NAD(P)H dehydrogenase (quinone) (YPO1857) in Yersinia pestis

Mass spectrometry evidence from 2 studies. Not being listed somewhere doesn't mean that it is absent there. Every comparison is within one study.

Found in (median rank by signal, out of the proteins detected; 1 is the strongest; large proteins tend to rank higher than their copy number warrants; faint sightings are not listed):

  flea proventriculus (Yersinia pestis with Xenopsylla cheopis); #140 of 1300 (1 study)
  cultured cells; #320 of 1600 (1 study)

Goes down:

  hdfR deletion vs wild type, grown at 21 °C, in Yersinia pestis KIM10+ grown in LB broth at 21 °C to mid-exponential phase: 1.9-fold (n=5)
  hdfR deletion vs wild type, grown at 37 °C, in Yersinia pestis KIM10+ grown in LB broth at 37 °C to mid-exponential phase: 4-fold (n=5)